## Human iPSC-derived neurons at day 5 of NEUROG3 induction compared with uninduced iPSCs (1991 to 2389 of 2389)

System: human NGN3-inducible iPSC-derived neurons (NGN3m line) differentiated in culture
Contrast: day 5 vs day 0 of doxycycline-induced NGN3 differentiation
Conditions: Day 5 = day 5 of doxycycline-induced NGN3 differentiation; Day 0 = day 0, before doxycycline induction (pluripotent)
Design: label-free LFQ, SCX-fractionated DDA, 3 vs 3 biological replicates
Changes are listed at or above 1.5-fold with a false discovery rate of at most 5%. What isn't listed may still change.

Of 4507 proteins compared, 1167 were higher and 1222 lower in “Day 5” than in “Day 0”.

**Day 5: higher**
gene_name	description	fold_change	consistent_replicates
PPP1R10	Serine/threonine-protein phosphatase 1 regulatory subunit 10	1.7-fold	3/3
VPS16	Vacuolar protein sorting-associated protein 16 homolog	1.7-fold	3/3
POMK	Protein O-mannose kinase	1.7-fold	3/3
GUF1	Translation factor GUF1, mitochondrial	1.7-fold	3/3
OPA1	Dynamin-like GTPase OPA1, mitochondrial	1.7-fold	3/3
MTDH	Protein LYRIC	1.7-fold	3/3
NDUFS1	NADH-ubiquinone oxidoreductase 75 kDa subunit, mitochondrial	1.7-fold	3/3
ADD1	Alpha-adducin	1.7-fold	3/3
GIT2	ARF GTPase-activating protein GIT2	1.7-fold	3/3
IARS2	Isoleucine--tRNA ligase, mitochondrial	1.7-fold	3/3
ITGB1	Integrin beta-1	1.7-fold	3/3
LBR	Delta(14)-sterol reductase LBR	1.7-fold	3/3
SEL1L	Protein sel-1 homolog 1	1.7-fold	3/3
ATP6V1H	V-type proton ATPase subunit H	1.7-fold	3/3
TUBB4A	Tubulin beta-4A chain	1.7-fold	3/3
SMARCA4	SWI/SNF-related matrix-associated actin-dependent regulator of chromatin subfamily A member 4	1.7-fold	3/3
FHL1	Four and a half LIM domains protein 1	1.7-fold	3/3
CSNK1D	Casein kinase I isoform delta	1.7-fold	3/3
SFN	14-3-3 protein sigma	1.7-fold	3/3
PHB1	Prohibitin 1	1.7-fold	3/3
AP1M1	AP-1 complex subunit mu-1	1.7-fold	3/3
HNRNPH2	Heterogeneous nuclear ribonucleoprotein H2	1.7-fold	3/3
BCR	Breakpoint cluster region protein	1.7-fold	3/3
GTPBP3	5-taurinomethyluridine-[tRNA] synthase subunit GTPB3, mitochondrial	1.7-fold	2/2
DNAJC11	DnaJ homolog subfamily C member 11	1.7-fold	3/3
SKIC2	Superkiller complex protein 2	1.7-fold	3/3
RAB21	Ras-related protein Rab-21	1.7-fold	3/3
CTSB	Cathepsin B	1.7-fold	3/3
ATP6AP1	V-type proton ATPase subunit S1	1.7-fold	3/3
HARS1	Histidine--tRNA ligase, cytoplasmic	1.7-fold	3/3
WDR89	WD repeat-containing protein 89	1.7-fold	3/3
RBM15	RNA-binding protein 15	1.7-fold	3/3
KMT2A	Histone-lysine N-methyltransferase 2A	1.7-fold	3/3
NECAP1	Adaptin ear-binding coat-associated protein 1	1.7-fold	3/3
DHCR7	7-dehydrocholesterol reductase	1.7-fold	3/3
GCAT	2-amino-3-ketobutyrate coenzyme A ligase, mitochondrial	1.7-fold	3/3
NUP160	Nuclear pore complex protein Nup160	1.7-fold	3/3
RPN1	Dolichyl-diphosphooligosaccharide--protein glycosyltransferase subunit 1	1.7-fold	3/3
XPC	DNA repair protein complementing XP-C cells	1.7-fold	3/3
EPS15	Epidermal growth factor receptor substrate 15	1.7-fold	3/3
PEG10	Retrotransposon-derived protein PEG10	1.7-fold	3/3
PRPF40A	Pre-mRNA-processing factor 40 homolog A	1.7-fold	3/3
VDAC1	Non-selective voltage-gated ion channel VDAC1	1.7-fold	3/3
GOLGA3	Golgin subfamily A member 3	1.7-fold	3/3
SPTAN1	Spectrin alpha chain, non-erythrocytic 1	1.7-fold	3/3
OXA1L	Mitochondrial inner membrane protein OXA1L	1.7-fold	3/3
SSBP1	Single-stranded DNA-binding protein, mitochondrial	1.7-fold	3/3
UQCRC1	Cytochrome b-c1 complex subunit 1, mitochondrial	1.7-fold	3/3
NSD2	Histone-lysine N-methyltransferase NSD2	1.7-fold	3/3
AARS2	Alanine--tRNA ligase, mitochondrial	1.7-fold	3/3
ZNF579	Zinc finger protein 579	1.7-fold	3/3
TDG	G/T mismatch-specific thymine DNA glycosylase	1.7-fold	3/3
EIF4A3	Eukaryotic initiation factor 4A-III	1.7-fold	3/3
MRPS21	Small ribosomal subunit protein bS21m	1.7-fold	3/3
RBM39	RNA-binding protein 39	1.7-fold	3/3
ERH	Enhancer of rudimentary homolog	1.7-fold	3/3
UQCRFS1/UQCRFS1P1	Cytochrome b-c1 complex subunit Rieske, mitochondrial	1.7-fold	3/3
GTF2IRD1	General transcription factor II-I repeat domain-containing protein 1	1.7-fold	2/2
MARCKSL1	MARCKS-related protein	1.6-fold	3/3
DCAKD	Dephospho-CoA kinase domain-containing protein	1.6-fold	3/3
CIAO2B	Cytosolic iron-sulfur assembly component 2B	1.6-fold	3/3
HDHD5	Haloacid dehalogenase-like hydrolase domain-containing 5	1.6-fold	3/3
RBM10	RNA-binding protein 10	1.6-fold	3/3
SNRNP27	U4/U6.U5 small nuclear ribonucleoprotein 27 kDa protein	1.6-fold	3/3
DHX30	ATP-dependent RNA helicase DHX30	1.6-fold	3/3
AKAP12	A-kinase anchor protein 12	1.6-fold	3/3
SMARCB1	SWI/SNF-related matrix-associated actin-dependent regulator of chromatin subfamily B member 1	1.6-fold	3/3
PPIB	Peptidyl-prolyl cis-trans isomerase B	1.6-fold	3/3
ACTC1/ACTA2/ACTG2	Actin, alpha cardiac muscle 1	1.6-fold	3/3
OXCT1	Succinyl-CoA:3-ketoacid coenzyme A transferase 1, mitochondrial	1.6-fold	3/3
NCOA5	Nuclear receptor coactivator 5	1.6-fold	3/3
ACP2	Lysosomal acid phosphatase	1.6-fold	3/3
CDK17	Cyclin-dependent kinase 17	1.6-fold	3/3
GARS1	Glycine--tRNA ligase	1.6-fold	3/3
ARHGAP35	Rho GTPase-activating protein 35	1.6-fold	3/3
TRRAP	Transformation/transcription domain-associated protein	1.6-fold	3/3
DNAJC16	DnaJ homolog subfamily C member 16	1.6-fold	3/3
HECTD3	E3 ubiquitin-protein ligase HECTD3	1.6-fold	3/3
MRPL18	Large ribosomal subunit protein uL18m	1.6-fold	2/2
PTCD1	Pentatricopeptide repeat-containing protein 1, mitochondrial	1.6-fold	3/3
PRPF19	Pre-mRNA-processing factor 19	1.6-fold	3/3
HSD17B7	3-keto-steroid reductase/17-beta-hydroxysteroid dehydrogenase 7	1.6-fold	3/3
KATNB1	Katanin p80 WD40 repeat-containing subunit B1	1.6-fold	3/3
KDM1A	Lysine-specific histone demethylase 1A	1.6-fold	3/3
SAMM50	Sorting and assembly machinery component 50 homolog	1.6-fold	3/3
SMYD3	Histone-lysine N-methyltransferase SMYD3	1.6-fold	3/3
TRMT2A	tRNA (uracil-5-)-methyltransferase homolog A	1.6-fold	2/2
RIMOC1	RAB7A-interacting MON1-CCZ1 complex subunit 1	1.6-fold	3/3
CABIN1	Calcineurin-binding protein cabin-1	1.6-fold	3/3
U2AF1	Splicing factor U2AF 35 kDa subunit	1.6-fold	3/3
MRPL24	Large ribosomal subunit protein uL24m	1.6-fold	3/3
BPNT2	Golgi-resident adenosine 3',5'-bisphosphate 3'-phosphatase	1.6-fold	3/3
DBNL	Drebrin-like protein	1.6-fold	3/3
EI24	Etoposide-induced protein 2.4 homolog	1.6-fold	3/3
MTHFD2	Bifunctional methylenetetrahydrofolate dehydrogenase/cyclohydrolase, mitochondrial	1.6-fold	3/3
HNRNPM	Heterogeneous nuclear ribonucleoprotein M	1.6-fold	3/3
TP53BP1	TP53-binding protein 1	1.6-fold	3/3
SNRNP200	U5 small nuclear ribonucleoprotein 200 kDa helicase	1.6-fold	3/3
RAB6A	Ras-related protein Rab-6A	1.6-fold	3/3
PANK4	4'-phosphopantetheine phosphatase	1.6-fold	3/3
SON	Protein SON	1.6-fold	3/3
AGK	Acylglycerol kinase, mitochondrial	1.6-fold	3/3
IVD	Isovaleryl-CoA dehydrogenase, mitochondrial	1.6-fold	3/3
TENM3	Teneurin-3	1.6-fold	3/3
ASS1	Argininosuccinate synthase	1.6-fold	3/3
NRBP1	Nuclear receptor-binding protein	1.6-fold	3/3
MINPP1	Multiple inositol polyphosphate phosphatase 1	1.6-fold	3/3
FAM177A1	Protein FAM177A1	1.6-fold	3/3
USP22	Ubiquitin carboxyl-terminal hydrolase 22	1.6-fold	3/3
HNRNPK	Heterogeneous nuclear ribonucleoprotein K	1.6-fold	3/3
NCDN	Neurochondrin	1.6-fold	3/3
NAV1	Neuron navigator 1	1.6-fold	3/3
PCCB	Propionyl-CoA carboxylase beta chain, mitochondrial	1.6-fold	3/3
TBCB	Tubulin-folding cofactor B	1.6-fold	3/3
SMU1	WD40 repeat-containing protein SMU1	1.6-fold	3/3
YIPF5	Protein YIPF5	1.6-fold	3/3
SDCBP	Syntenin-1	1.6-fold	3/3
TMED10	Transmembrane emp24 domain-containing protein 10	1.6-fold	3/3
EEF2K	Eukaryotic elongation factor 2 kinase	1.6-fold	2/2
THNSL1	Threonine synthase-like 1	1.6-fold	3/3
SNIP1	Smad nuclear-interacting protein 1	1.6-fold	3/3
GFM1	Elongation factor G, mitochondrial	1.6-fold	3/3
VPS72	Vacuolar protein sorting-associated protein 72 homolog	1.6-fold	3/3
CRBN	Protein cereblon	1.6-fold	3/3
MESD	LRP chaperone MESD	1.6-fold	3/3
NARS2	Asparaginyl-tRNA synthetase	1.6-fold	3/3
SEPTIN7	Septin-7	1.6-fold	3/3
PKM	Pyruvate kinase PKM	1.6-fold	3/3
MTX2	Metaxin-2	1.6-fold	3/3
SMARCE1	SWI/SNF-related matrix-associated actin-dependent regulator of chromatin subfamily E member 1	1.6-fold	3/3
SHPRH	E3 ubiquitin-protein ligase SHPRH	1.6-fold	3/3
RAE1	mRNA export factor RAE1	1.6-fold	3/3
SRSF6	Serine/arginine-rich splicing factor 6	1.6-fold	3/3
VPS28	Vacuolar protein sorting-associated protein 28 homolog	1.6-fold	3/3
RAB35	Ras-related protein Rab-35	1.6-fold	3/3
SRSF5	Serine/arginine-rich splicing factor 5	1.6-fold	3/3
PNPLA6	Patatin-like phospholipase domain-containing protein 6	1.6-fold	3/3
CRNKL1	Crooked neck-like protein 1	1.6-fold	3/3
RARS2	Probable arginine--tRNA ligase, mitochondrial	1.6-fold	3/3
MTHFR	Methylenetetrahydrofolate reductase (NADPH)	1.6-fold	3/3
PIP4K2B	Phosphatidylinositol 5-phosphate 4-kinase type-2 beta	1.6-fold	3/3
TUBB6	Tubulin beta-6 chain	1.6-fold	3/3
ATP6V1E1	V-type proton ATPase subunit E 1	1.6-fold	3/3
RMDN1	Regulator of microtubule dynamics protein 1	1.6-fold	3/3
MED12	Mediator of RNA polymerase II transcription subunit 12	1.6-fold	3/3
RAB1A	Ras-related protein Rab-1A	1.6-fold	3/3
ERAP1	Endoplasmic reticulum aminopeptidase 1	1.6-fold	3/3
DLGAP4	Disks large-associated protein 4	1.6-fold	3/3
THOC2	THO complex subunit 2	1.6-fold	3/3
VPS33B	Vacuolar protein sorting-associated protein 33B	1.6-fold	3/3
XAB2	Pre-mRNA-splicing factor SYF1	1.6-fold	3/3
COX5B	Cytochrome c oxidase subunit 5B, mitochondrial	1.6-fold	3/3
EIF2B5	Translation initiation factor eIF2B subunit epsilon	1.6-fold	3/3
BCKDHB	2-oxoisovalerate dehydrogenase subunit beta, mitochondrial	1.6-fold	3/3
PTK7	Inactive tyrosine-protein kinase 7	1.6-fold	3/3
NOP56	Nucleolar protein 56	1.6-fold	3/3
RBM42	RNA-binding protein 42	1.6-fold	3/3
TSG101	Tumor susceptibility gene 101 protein	1.6-fold	3/3
TMEM115	Transmembrane protein 115	1.6-fold	3/3
CBX1	Chromobox protein homolog 1	1.6-fold	3/3
GSK3A	Glycogen synthase kinase-3 alpha	1.6-fold	3/3
CTPS1	CTP synthase 1	1.6-fold	3/3
UQCRC2	Cytochrome b-c1 complex subunit 2, mitochondrial	1.6-fold	3/3
SPECC1L	Cytospin-A	1.6-fold	3/3
POLDIP2	Polymerase delta-interacting protein 2	1.6-fold	3/3
ERGIC1	Endoplasmic reticulum-Golgi intermediate compartment protein 1	1.6-fold	3/3
CNPY2	Canopy FGF signaling regulator 2	1.6-fold	3/3
G6PD	Glucose-6-phosphate 1-dehydrogenase	1.5-fold	3/3
SNCA	Alpha-synuclein	1.5-fold	3/3
RHOA	Transforming protein RhoA	1.5-fold	3/3
TMED7	Transmembrane emp24 domain-containing protein 7	1.5-fold	3/3
ACIN1	Apoptotic chromatin condensation inducer in the nucleus	1.5-fold	3/3
INPP4A	Inositol polyphosphate-4-phosphatase type I A	1.5-fold	3/3
SEMA4C	Semaphorin-4C	1.5-fold	3/3
ESYT1	Extended synaptotagmin-1	1.5-fold	3/3
FGF2	Fibroblast growth factor 2	1.5-fold	3/3
VIRMA	Protein virilizer homolog	1.5-fold	3/3
SLAIN2	SLAIN motif-containing protein 2	1.5-fold	3/3
THOC5	THO complex subunit 5	1.5-fold	3/3
GRAMD1A	Protein Aster-A	1.5-fold	3/3
NDUFS4	NADH dehydrogenase [ubiquinone] iron-sulfur protein 4, mitochondrial	1.5-fold	3/3
POLR2C	DNA-directed RNA polymerase II subunit RPB3	1.5-fold	3/3
SURF1	Surfeit locus protein 1	1.5-fold	3/3
PRPF4	U4/U6 small nuclear ribonucleoprotein Prp4	1.5-fold	3/3
NKIRAS2	NF-kappa-B inhibitor-interacting Ras-like protein 2	1.5-fold	2/2
SEC61G	Protein transport protein Sec61 subunit gamma	1.5-fold	3/3
PHB2	Prohibitin-2	1.5-fold	3/3
PHIP	PH-interacting protein	1.5-fold	3/3
GABARAPL2	Gamma-aminobutyric acid receptor-associated protein-like 2	1.5-fold	3/3
VAPB	Vesicle-associated membrane protein-associated protein B/C	1.5-fold	3/3
BCAT1	Branched-chain-amino-acid aminotransferase, cytosolic	1.5-fold	3/3
NDUFA4	Cytochrome c oxidase subunit NDUFA4	1.5-fold	3/3
SNRPD2	Small nuclear ribonucleoprotein Sm D2	1.5-fold	3/3
PPP1CC	Serine/threonine-protein phosphatase PP1-gamma catalytic subunit	1.5-fold	3/3
GPX1	Glutathione peroxidase 1	1.5-fold	3/3
PSAP	Prosaposin	1.5-fold	3/3
ALG2	Alpha-1,3/1,6-mannosyltransferase ALG2	1.5-fold	3/3
SKIC3	Superkiller complex protein 3	1.5-fold	3/3
LLGL1	Lethal(2) giant larvae protein homolog 1	1.5-fold	3/3
PDIA6	Protein disulfide-isomerase A6	1.5-fold	3/3
SLC4A7	Sodium bicarbonate cotransporter 3	1.5-fold	3/3
PLCG1	1-phosphatidylinositol 4,5-bisphosphate phosphodiesterase gamma-1	1.5-fold	3/3
FADS1	Acyl-CoA (8-3)-desaturase	1.5-fold	3/3
AQR	RNA helicase aquarius	1.5-fold	3/3
RAB5C	RAB5C, member RAS oncogene family	1.5-fold	3/3
AASDHPPT	L-aminoadipate-semialdehyde dehydrogenase-phosphopantetheinyl transferase	1.5-fold	3/3
C1QBP	Complement component 1 Q subcomponent-binding protein, mitochondrial	1.5-fold	3/3
SAP130	Histone deacetylase complex subunit SAP130	1.5-fold	3/3
ARFGEF2	Brefeldin A-inhibited guanine nucleotide-exchange protein 2	1.5-fold	3/3
EHMT2	Histone-lysine N-methyltransferase EHMT2	1.5-fold	3/3
PLEKHA5	Pleckstrin homology domain-containing family A member 5	1.5-fold	3/3
PPP1R8	Nuclear inhibitor of protein phosphatase 1	1.5-fold	3/3
KMT2B	Histone-lysine N-methyltransferase 2B	1.5-fold	3/3
ECSIT	Evolutionarily conserved signaling intermediate in Toll pathway, mitochondrial	1.5-fold	3/3
HSDL2	Hydroxysteroid dehydrogenase-like protein 2	1.5-fold	3/3
GOLGA2	Golgin subfamily A member 2	1.5-fold	3/3
YIPF3	Protein YIPF3	1.5-fold	3/3
NDUFB4	NADH dehydrogenase [ubiquinone] 1 beta subcomplex subunit 4	1.5-fold	3/3
HDAC1	Histone deacetylase 1	1.5-fold	3/3
P4HA1	Prolyl 4-hydroxylase subunit alpha-1	1.5-fold	3/3
CYC1	Cytochrome c1, heme protein, mitochondrial	1.5-fold	3/3
GTF2H1	General transcription factor IIH subunit 1	1.5-fold	3/3
CALR	Calreticulin	1.5-fold	3/3
RSF1	Remodeling and spacing factor 1	1.5-fold	3/3
ZMPSTE24	CAAX prenyl protease 1 homolog	1.5-fold	3/3

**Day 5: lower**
symbol	protein	fold_change	consistent_replicates
CSDE1	Cold shock domain-containing protein E1	1.7-fold	3/3
ATG3	Ubiquitin-like-conjugating enzyme ATG3	1.7-fold	3/3
WRAP53	Telomerase Cajal body protein 1	1.7-fold	3/3
RPS16	Small ribosomal subunit protein uS9	1.7-fold	3/3
CHTF18	Chromosome transmission fidelity protein 18 homolog	1.7-fold	2/2
XPO4	Exportin-4	1.7-fold	3/3
SRP72	Signal recognition particle subunit SRP72	1.7-fold	3/3
MOB1B/MOB1A	MOB kinase activator 1B	1.7-fold	3/3
ZPR1	Zinc finger protein ZPR1	1.7-fold	3/3
WDR12	Ribosome biogenesis protein WDR12	1.7-fold	3/3
ABCF2	ATP-binding cassette sub-family F member 2	1.7-fold	3/3
COPS8	COP9 signalosome complex subunit 8	1.7-fold	3/3
CHMP1A	Charged multivesicular body protein 1a	1.7-fold	2/2
RPSA	Small ribosomal subunit protein uS2	1.7-fold	3/3
RPL35	Large ribosomal subunit protein uL29	1.7-fold	3/3
PIK3R4	Phosphoinositide 3-kinase regulatory subunit 4	1.7-fold	3/3
ARHGEF18	Rho guanine nucleotide exchange factor 18	1.7-fold	3/3
PCNP	PEST proteolytic signal-containing nuclear protein	1.7-fold	3/3
TFG	Protein TFG	1.7-fold	3/3
UBE2Z	Ubiquitin-conjugating enzyme E2 Z	1.7-fold	3/3
CCNK	Cyclin-K	1.7-fold	3/3
CDC27	Cell division cycle protein 27 homolog	1.7-fold	3/3
FAF1	FAS-associated factor 1	1.7-fold	3/3
ACACA	Acetyl-CoA carboxylase 1	1.7-fold	3/3
AGO2	Protein argonaute-2	1.7-fold	3/3
CWF19L1	CWF19-like protein 1	1.7-fold	3/3
MAEA	E3 ubiquitin-protein transferase MAEA	1.6-fold	3/3
PRRC2B	Protein PRRC2B	1.6-fold	3/3
GORASP2	Golgi reassembly-stacking protein 2	1.6-fold	3/3
BLVRB	Flavin reductase (NADPH)	1.6-fold	3/3
LRP1	Prolow-density lipoprotein receptor-related protein 1	1.6-fold	3/3
PGK1	Phosphoglycerate kinase 1	1.6-fold	3/3
PA2G4	Proliferation-associated protein 2G4	1.6-fold	3/3
FAM120A	Constitutive coactivator of PPAR-gamma-like protein 1	1.6-fold	3/3
PCYT1B	Choline-phosphate cytidylyltransferase B	1.6-fold	3/3
NSUN6	tRNA (cytosine(72)-C(5))-methyltransferase NSUN6	1.6-fold	3/3
PHGDH	D-3-phosphoglycerate dehydrogenase	1.6-fold	3/3
NIF3L1	NIF3-like protein 1	1.6-fold	3/3
PSMA6	Proteasome subunit alpha type-6	1.6-fold	3/3
ARFGAP1	ADP-ribosylation factor GTPase-activating protein 1	1.6-fold	3/3
RPL13	Large ribosomal subunit protein eL13	1.6-fold	3/3
PSMA5	Proteasome subunit alpha type-5	1.6-fold	3/3
PARK7	Parkinson disease protein 7	1.6-fold	3/3
CUL1	Cullin-1	1.6-fold	3/3
ZC3H4	Zinc finger CCCH domain-containing protein 4	1.6-fold	3/3
GCN1	Stalled ribosome sensor GCN1	1.6-fold	3/3
SSU72	RNA polymerase II subunit A C-terminal domain phosphatase SSU72	1.6-fold	3/3
GOSR1	Golgi SNAP receptor complex member 1	1.6-fold	3/3
NT5C3A	Cytosolic 5'-nucleotidase 3A	1.6-fold	3/3
CBL	E3 ubiquitin-protein ligase CBL	1.6-fold	3/3
XPO5	Exportin-5	1.6-fold	3/3
NAA16	N-alpha-acetyltransferase 16, NatA auxiliary subunit	1.6-fold	2/2
PARVA	Alpha-parvin	1.6-fold	3/3
RAB13	Ras-related protein Rab-13	1.6-fold	3/3
CENPU	Centromere protein U	1.6-fold	3/3
CUL4B	Cullin-4B	1.6-fold	3/3
KARS1	Lysine--tRNA ligase	1.6-fold	3/3
SELENOH	Selenoprotein H	1.6-fold	3/3
TRMT61A	tRNA (adenine(58)-N(1))-methyltransferase catalytic subunit TRMT61A	1.6-fold	3/3
PAPOLA	Poly(A) polymerase alpha	1.6-fold	3/3
MTHFD1	C-1-tetrahydrofolate synthase, cytoplasmic	1.6-fold	3/3
CARS1	Cysteine--tRNA ligase, cytoplasmic	1.6-fold	3/3
EIF3D	Eukaryotic translation initiation factor 3 subunit D	1.6-fold	3/3
UTP23	rRNA-processing protein UTP23 homolog	1.6-fold	3/3
CD9	CD9 antigen	1.6-fold	3/3
APOE	Apolipoprotein E	1.6-fold	3/3
CZIB	CXXC motif containing zinc binding protein	1.6-fold	3/3
DCAF1	DDB1- and CUL4-associated factor 1	1.6-fold	3/3
PIK3C3	Phosphatidylinositol 3-kinase catalytic subunit type 3	1.6-fold	3/3
ESF1	ESF1 homolog	1.6-fold	3/3
RPS17	Small ribosomal subunit protein eS17	1.6-fold	3/3
CXADR	Coxsackievirus and adenovirus receptor	1.6-fold	3/3
DCUN1D1	DCN1-like protein 1	1.6-fold	3/3
RPS10	Small ribosomal subunit protein eS10	1.6-fold	3/3
PDXDC1	Pyridoxal-dependent decarboxylase domain-containing protein 1	1.6-fold	3/3
SEC24D	Protein transport protein Sec24D	1.6-fold	3/3
SNRPB2	U2 small nuclear ribonucleoprotein B''	1.6-fold	2/2
MTMR12	Myotubularin-related protein 12	1.6-fold	2/2
GOLPH3	Golgi phosphoprotein 3	1.6-fold	3/3
MORC2	ATPase MORC2	1.6-fold	3/3
CHORDC1	Cysteine and histidine-rich domain-containing protein 1	1.6-fold	3/3
TSPYL1	Testis-specific Y-encoded-like protein 1	1.6-fold	3/3
MTARC1	Mitochondrial amidoxime-reducing component 1	1.6-fold	3/3
WAPL	Wings apart-like protein homolog	1.6-fold	3/3
KHSRP	Far upstream element-binding protein 2	1.6-fold	3/3
PARD3	Partitioning defective 3 homolog	1.6-fold	3/3
PABPC4	Polyadenylate-binding protein 4	1.6-fold	3/3
RPL5	Large ribosomal subunit protein uL18	1.6-fold	3/3
PES1	Pescadillo homolog	1.6-fold	3/3
ZC3H15	Zinc finger CCCH domain-containing protein 15	1.6-fold	3/3
RFC5	Replication factor C subunit 5	1.6-fold	3/3
RPS26/RPS26P11	Small ribosomal subunit protein eS26	1.6-fold	3/3
RPS7	Small ribosomal subunit protein eS7	1.6-fold	3/3
ANGEL2	Protein angel homolog 2	1.6-fold	2/2
DBI	Acyl-CoA-binding protein	1.6-fold	3/3
EIF4E2	Eukaryotic translation initiation factor 4E type 2	1.6-fold	3/3
PRCC	Proline-rich protein PRCC	1.6-fold	3/3
APPL1	DCC-interacting protein 13-alpha	1.6-fold	3/3
GNL3	Guanine nucleotide-binding protein-like 3	1.6-fold	3/3
AKAP1	A-kinase anchor protein 1, mitochondrial	1.6-fold	3/3
RPL13A	Large ribosomal subunit protein uL13	1.6-fold	3/3
AARS1	Alanine--tRNA ligase, cytoplasmic	1.6-fold	3/3
EPRS1	Bifunctional glutamate/proline--tRNA ligase	1.6-fold	3/3
TRMT6	tRNA (adenine(58)-N(1))-methyltransferase non-catalytic subunit TRM6	1.6-fold	3/3
NIFK	MKI67 FHA domain-interacting nucleolar phosphoprotein	1.6-fold	3/3
GNL3L	Guanine nucleotide-binding protein-like 3-like protein	1.6-fold	3/3
UBE2R2	Ubiquitin-conjugating enzyme E2 R2	1.6-fold	3/3
SMC6	Structural maintenance of chromosomes protein 6	1.6-fold	2/2
HSBP1	Heat shock factor-binding protein 1	1.6-fold	3/3
ATXN7L3B	Ataxin-7-like protein 3B	1.6-fold	3/3
EXOSC4	Exosome complex component RRP41	1.6-fold	2/2
PRRC2A	Protein PRRC2A	1.6-fold	3/3
ARL14EP	ARL14 effector protein	1.6-fold	3/3
GIGYF2	GRB10-interacting GYF protein 2	1.6-fold	3/3
TRMT1L	tRNA (guanine(27)-N(2))-dimethyltransferase	1.6-fold	3/3
RPS3A	Small ribosomal subunit protein eS1	1.6-fold	3/3
TSNAX	Translin-associated protein X	1.6-fold	3/3
SART3	Spliceosome associated factor 3, U4/U6 recycling protein	1.6-fold	3/3
RPS24	Small ribosomal subunit protein eS24	1.6-fold	3/3
UBFD1	Ubiquitin domain-containing protein UBFD1	1.6-fold	3/3
HNRNPF	Heterogeneous nuclear ribonucleoprotein F	1.6-fold	3/3
PNPO	Pyridoxine-5'-phosphate oxidase	1.6-fold	3/3
ZC3H7B	Zinc finger CCCH domain-containing protein 7B	1.5-fold	3/3
SUPT16H	FACT complex subunit SPT16	1.5-fold	3/3
NMT1	Glycylpeptide N-tetradecanoyltransferase 1	1.5-fold	3/3
SOD1	Superoxide dismutase [Cu-Zn]	1.5-fold	3/3
NUDCD2	NudC domain-containing protein 2	1.5-fold	3/3
TBCE	Tubulin-specific chaperone E	1.5-fold	3/3
EIF4A1	Eukaryotic initiation factor 4A-I	1.5-fold	3/3
DDX27	Probable ATP-dependent RNA helicase DDX27	1.5-fold	3/3
NUP50	Nuclear pore complex protein Nup50	1.5-fold	3/3
WARS1	Tryptophan--tRNA ligase, cytoplasmic	1.5-fold	3/3
PNO1	RNA-binding protein PNO1	1.5-fold	3/3
RPA2	Replication protein A 32 kDa subunit	1.5-fold	3/3
MRRF	Ribosome-recycling factor, mitochondrial	1.5-fold	3/3
EEF1E1	Eukaryotic translation elongation factor 1 epsilon-1	1.5-fold	3/3
HECTD1	E3 ubiquitin-protein ligase HECTD1	1.5-fold	3/3
DAPK3	Death-associated protein kinase 3	1.5-fold	3/3
LGALS3BP	Galectin-3-binding protein	1.5-fold	3/3
MTA3	Metastasis-associated protein MTA3	1.5-fold	3/3
GLA	Alpha-galactosidase A	1.5-fold	3/3
RPL28	Large ribosomal subunit protein eL28	1.5-fold	3/3
SPAST	Spastin	1.5-fold	3/3
TXNL1	Thioredoxin-like protein 1	1.5-fold	3/3
CGGBP1	CGG triplet repeat-binding protein 1	1.5-fold	3/3
DDX21	Nucleolar RNA helicase 2	1.5-fold	3/3
IGF2BP3	Insulin-like growth factor 2 mRNA-binding protein 3	1.5-fold	3/3
RNF40	E3 ubiquitin-protein ligase BRE1B	1.5-fold	3/3
NRBF2	Nuclear receptor-binding factor 2	1.5-fold	2/2
LUC7L	Putative RNA-binding protein Luc7-like 1	1.5-fold	3/3
AGO1	Protein argonaute-1	1.5-fold	3/3
TBC1D15	TBC1 domain family member 15	1.5-fold	3/3
TMTC3	Protein O-mannosyl-transferase TMTC3	1.5-fold	3/3
ARFGEF1	Brefeldin A-inhibited guanine nucleotide-exchange protein 1	1.5-fold	3/3
GON4L	GON-4-like protein	1.5-fold	3/3
MTREX	Exosome RNA helicase MTR4	1.5-fold	3/3
RPL35A	Large ribosomal subunit protein eL33	1.5-fold	3/3
PAK1IP1	p21-activated protein kinase-interacting protein 1	1.5-fold	3/3
SMG6	Telomerase-binding protein EST1A	1.5-fold	3/3
ANKHD1	Ankyrin repeat and KH domain-containing protein 1	1.5-fold	3/3
FAM98A	Protein FAM98A	1.5-fold	3/3
HDDC2	5'-deoxynucleotidase HDDC2	1.5-fold	3/3
GCA	Grancalcin	1.5-fold	3/3
IPO7	Importin-7	1.5-fold	3/3
SMN1	Survival motor neuron protein	1.5-fold	3/3
LSM1	U6 snRNA-associated Sm-like protein LSm1	1.5-fold	3/3
EIF3C/EIF3CL	Eukaryotic translation initiation factor 3 subunit C	1.5-fold	3/3
DDX52	Probable ATP-dependent RNA helicase DDX52	1.5-fold	3/3
EIF3I	Eukaryotic translation initiation factor 3 subunit I	1.5-fold	3/3
PDCD10	Programmed cell death protein 10	1.5-fold	3/3
MGME1	Mitochondrial genome maintenance exonuclease 1	1.5-fold	3/3
SRBD1	S1 RNA-binding domain-containing protein 1	1.5-fold	3/3
RBM33	RNA-binding protein 33	1.5-fold	3/3
GAPDH	Glyceraldehyde-3-phosphate dehydrogenase	1.5-fold	3/3